Title: NVIE_024000 – Putative thioredoxin (Modular protein) in Nitrososphaera viennensis

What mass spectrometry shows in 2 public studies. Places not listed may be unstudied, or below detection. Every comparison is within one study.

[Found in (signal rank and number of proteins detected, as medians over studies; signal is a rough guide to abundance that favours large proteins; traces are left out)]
* cultured cells [no. 540 of 1100 (2 studies, 390 to 700)]

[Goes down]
* Nitrososphaera viennensis strain EN76 cultures; 0.1 mM vs 2 mM inorganic carbon, with catalase: 1.5-fold (n=9)
* Nitrososphaera viennensis strain EN76 cultures; 0 mM vs 0.25 mM inorganic carbon, with pyruvate: 1.6-fold (n=5)